Soluble protein levels in human Kasumi-1 cells after 6 h of decitabine versus vehicle

Decitabine (5-aza-2'-deoxycytidine) is a hypomethylating nucleoside analogue. It is incorporated directly into DNA, where it traps DNA methyltransferase 1 (DNMT1) and leads to its degradation. Kasumi-1 acute myeloid leukaemia cells were treated for 6 hours with decitabine or DMSO vehicle. The unheated 37 °C samples of a thermal proteome profiling (IMPRINTS-CETSA) experiment were compared.

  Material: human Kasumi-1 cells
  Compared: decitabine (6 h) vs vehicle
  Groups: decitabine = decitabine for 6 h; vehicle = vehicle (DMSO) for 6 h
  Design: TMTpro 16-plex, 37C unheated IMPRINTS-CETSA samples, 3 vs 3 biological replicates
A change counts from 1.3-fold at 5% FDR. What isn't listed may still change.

Of 4171 proteins tested, none was higher and 1 lower in “decitabine” than in “vehicle”.

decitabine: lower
gene,fold change,q
DNMT1,1.6×,9e-05

DNMT1 decreases. This matches the known mechanism of the drug, in which DNMT1 becomes covalently bound to drug-containing DNA and is then degraded.